2310061I04Rik RIKEN cDNA 2310061I04 gene, Mus musculus

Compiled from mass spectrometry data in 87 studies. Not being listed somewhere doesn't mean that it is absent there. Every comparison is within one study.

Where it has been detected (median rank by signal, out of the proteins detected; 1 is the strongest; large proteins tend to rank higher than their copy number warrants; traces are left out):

iKras PDAC cells: #750 of 5100 (1 study)
cardiomyocytes: #800 of 5500 (1 study)
brown adipose tissue: #1100 of 3000 (4 studies, 950 to 3000)
adipose tissue: #1800 of 6500 (1 study)
right ventricle: #1700 of 4900 (1 study)
soleus muscle: #1900 of 5100 (2 studies, 1900 to 2000)
heart: #1900 of 4800 (13 studies, middle half 1600 to 2100)
primary neurons: #2700 of 9200 (1 study)
cortex: #2400 of 5400 (2 studies)
gastrocnemius muscle: #2200 of 4700 (2 studies, 2200 to 2300)
hippocampus: #2700 of 6800 (8 studies, middle half 2500 to 3200)
heart infarct border zone: #1800 of 2900 (1 study)
quadriceps muscle: #2100 of 4200 (2 studies, 2000 to 2300)
brain endothelial cells: #3100 of 7200 (1 study)
tibialis anterior muscle: #2000 of 3000 (1 study)
skeletal muscle: #2600 of 4600 (1 study)
dentate gyrus: #2700 of 4700 (1 study)
kidney tubules: #3000 of 6100 (2 studies, 2900 to 3200)
hypothalamus: #3100 of 6200 (4 studies, 2400 to 4900)
cerebral cortex: #3500 of 7200 (3 studies, 2700 to 5700)
cortical neurons: #3400 of 6900 (1 study)
brain: #3300 of 6300 (14 studies, middle half 2800 to 3800)
nucleus accumbens: #3100 of 5400 (1 study)
kidney: #3700 of 7300 (4 studies, 1800 to 4000)
striatum: #3000 of 4700 (3 studies, 2800 to 3100)
cerebellum: #3700 of 6900 (1 study)
heart left ventricle: #3300 of 5100 (1 study)
hippocampal neurons: #3900 of 7300 (2 studies, 3300 to 4500)
thalamus: #4400 of 8800 (1 study)
liver: #4200 of 7600 (8 studies, middle half 3700 to 4900)
hepatocytes: #4300 of 7100 (2 studies, 4100 to 4500)
hepatoma cells: #4800 of 8600 (1 study)
prefrontal cortex: #4200 of 6400 (1 study)
stomach: #4600 of 7700 (1 study)
kidney glomerulus: #5600 of 8800 (1 study)

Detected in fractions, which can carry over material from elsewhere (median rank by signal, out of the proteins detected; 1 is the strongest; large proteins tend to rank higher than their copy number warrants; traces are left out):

brain, mitochondria: #460 of 1900 (1 study)
heart, mitochondria: #760 of 3000 (1 study)
cerebral cortex, synaptosomes: #1500 of 8100 (1 study)
hippocampus, synaptosomes: #1600 of 8100 (1 study)

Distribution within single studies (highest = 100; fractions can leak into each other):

brain 100, heart 65, kidney 45, stomach 37, down to large intestine 12

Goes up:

4 weeks vs 1 week of age, in brain of C57BL/6J mice: 3.2-fold (n=9)
CYLD-deficient vs wild-type, day 3 of reprogramming, in mouse embryonic fibroblasts and early iPSC colonies during reprogramming with Yamanaka factors: 1.6-fold (n=3)
CYLD-deficient vs wild-type, day 4 of reprogramming, in mouse embryonic fibroblasts and early iPSC colonies during reprogramming with Yamanaka factors: 1.8-fold (n=3)
day 3 vs day 0 of reprogramming, CYLD-deficient, in mouse embryonic fibroblasts and early iPSC colonies during reprogramming with Yamanaka factors: 1.6-fold (n=3)
Polrmt knockout vs control, in Percoll-purified mitochondria from hearts of mice: 2.3-fold (n=9)
Tfam knockout vs control, in Percoll-purified mitochondria from hearts of mice: 2.1-fold (n=2)
Mterf4 knockout vs control, in Percoll-purified mitochondria from hearts of mice: 2.4-fold (n=4)
Lrpprc knockout vs control, in Percoll-purified mitochondria from hearts of mice: 1.8-fold (n=3)
Lrpprc knockout vs control at 7 weeks of age, in Percoll-purified mitochondria from hearts of mice: 1.6-fold (n=4)
4 weeks vs 1 week of age, in kidney of C57BL/6J mice: 3.3-fold (n=10)
IMT vs vehicle, both on a chow diet, in liver tissue of adult male C57BL/6N mice on a chow diet: 2.1-fold (n=3)
IMT vs vehicle, both on a high-fat diet, in liver tissue of adult male C57BL/6N mice on a high-fat diet: 3.4-fold (n=3)
IMT vs vehicle, both on a chow diet, in ultrapure mitochondria isolated from liver of adult male C57BL/6N mice on a chow diet: 2.7-fold (n=3)
IMT vs vehicle, both on a high-fat diet, in ultrapure mitochondria isolated from liver of adult male C57BL/6N mice on a high-fat diet: 4-fold (n=3)
postnatal day 15 vs day 10, in oocytes isolated from mouse ovaries: 2.9-fold (n=6)

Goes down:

mTOR inhibitor (5 days) vs normal E4.5, in single pre-implantation mouse embryos: 3.5-fold (n=4)
CD3/CD28 stimulation for 48 h vs not stimulated, Foxk1 knockout, in CD8+ T cells from wild-type mice: 1.8-fold (n=4)
heterozygous Chchd10 mutant knock-in vs wild type, in heart tissue of mice: 2.1-fold (n=4)

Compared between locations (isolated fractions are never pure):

isolated brain endothelial cells vs full brain tissue, in Mus musculus: 2.9-fold lower (n=4)
liver vs brain, in Mus musculus: 1.7-fold lower (n=2)